# Chlorocebus sabaeus FARP1 (FERM, ARH/RhoGEF and pleckstrin domain protein 1)

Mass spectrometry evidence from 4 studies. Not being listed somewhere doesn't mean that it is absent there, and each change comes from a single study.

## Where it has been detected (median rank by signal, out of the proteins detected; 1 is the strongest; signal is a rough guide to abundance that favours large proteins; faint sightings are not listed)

• COS-7 cells [no. 1600 of 7900 (1 study)]
• Vero E6 cells [no. 3000 of 5100 (2 studies, 1800 to 4200)]
• Vero E6 cells (Chlorocebus sabaeus with Severe acute respiratory syndrome coronavirus 2) [no. 3100 of 4400 (3 studies, 1500 to 4200)]